**Metabolites identified in Qingzhuan brick dark tea (Camellia sinensis)**

Qingzhuan is a compressed brick tea made from Camellia sinensis leaves that undergo microbial post-fermentation, part of the Chinese dark tea family. Samples from several producers and storage ages were profiled by liquid chromatography with tandem mass spectrometry, and compounds were named by matching fragment spectra to reference libraries.

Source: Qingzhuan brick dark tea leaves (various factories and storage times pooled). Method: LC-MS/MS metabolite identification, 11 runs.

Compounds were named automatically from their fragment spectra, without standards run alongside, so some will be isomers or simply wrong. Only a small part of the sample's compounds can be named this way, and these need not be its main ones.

| compound | runs identified in |
| --- | --- |
| Gallic acid | 11/11 |
| Glutamic acid | 11/11 |
| Glycerophosphocholine | 11/11 |
| Quinic acid | 11/11 |
| Loliolide | 9/11 |
| 4-Guanidinobutanoic acid | 8/11 |
| Arginine | 6/11 |
| Aspartic acid | 6/11 |
| Guanine | 3/11 |
| Thymine | 3/11 |
| N-Acetylglutamic acid | 2/11 |

Gallic acid and quinic acid, both common phenolic-pathway constituents of tea leaves, were matched in every run, as were glutamic acid and glycerophosphocholine. Loliolide, a carotenoid-derived lactone, was also matched in most runs. Library matching recovers only a small subset of the compounds present, so many major tea constituents are not detected.